## Plac9 Placenta-specific protein 9 in Mus musculus [Q8K262]

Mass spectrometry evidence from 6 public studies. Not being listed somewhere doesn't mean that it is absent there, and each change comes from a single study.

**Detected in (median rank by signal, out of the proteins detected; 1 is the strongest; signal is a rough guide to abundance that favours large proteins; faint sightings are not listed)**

• lung [rank 3500 of 7100 (2 studies, 1700 to 5400)]
• cardiac outflow tract [rank 4000 of 6200 (1 study)]

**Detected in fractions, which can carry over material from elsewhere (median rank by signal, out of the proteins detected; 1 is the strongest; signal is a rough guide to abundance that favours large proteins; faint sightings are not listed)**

• 9091 pancreatic cancer cells, culture medium [rank 610 of 2700 (1 study)]

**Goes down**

• secreted proteins in concentrated culture supernatant of mouse 9091 pancreatic cancer cells | trametinib plus nintedanib (3 days) vs untreated | 2.6-fold (n=3)
• secreted proteins in concentrated culture supernatant of mouse 9091 pancreatic cancer cells | trametinib plus nintedanib (7 days) vs untreated | 1.6-fold (n=3)
• lungs of adult mice with doxycycline-inducible Nedd4-2 deletion in lung epithelial cells and littermate controls | Nedd4-2 conditional knockout vs control, both on vehicle food | 2.6-fold (n=8)
• primary hepatocytes isolated from liver of adult male C57BL/6NTac mice and 2D-cultured vs liver of adult male C57BL/6NTac mice | 24 h 2D culture of primary hepatocytes vs whole liver | quantified only in Liver (n=8)